Title: IRX10L Probable beta-1,4-xylosyltransferase IRX10L in Arabidopsis thaliana

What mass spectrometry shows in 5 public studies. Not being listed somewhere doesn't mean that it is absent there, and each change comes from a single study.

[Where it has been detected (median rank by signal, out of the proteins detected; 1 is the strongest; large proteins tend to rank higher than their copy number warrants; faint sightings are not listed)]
  whole plant — no. 3500 of 10000 (1 study)
  root — no. 2800 of 6200 (2 studies, 1400 to 4300)

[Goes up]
  nitrogen starvation vs control with nitrogen, in atg7 knockout [Arabidopsis thaliana plants]: 1.8x (n=4)

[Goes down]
  imbibed (48 h) vs after-ripened seeds, monosomal fraction [seeds of Arabidopsis thaliana accession Cvi-0]: 3.1x (n=3)
  Cvi-0 vs Col-0, imbibed seeds, monosomal fraction [seeds of Arabidopsis thaliana accession Cvi-0 vs seeds of Arabidopsis thaliana accession Col-0]: 2.7x (n=3)